Sus scrofa TRAPPC1, Trafficking protein particle complex subunit

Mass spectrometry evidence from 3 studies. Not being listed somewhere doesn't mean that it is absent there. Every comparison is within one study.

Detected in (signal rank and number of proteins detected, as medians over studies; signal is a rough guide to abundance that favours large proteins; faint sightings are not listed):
pancreas [#3200 of 6900 (1 study)]
pancreatic ductal organoids [#3700 of 8300 (1 study)]
pituitary gland [#3900 of 6400 (1 study)]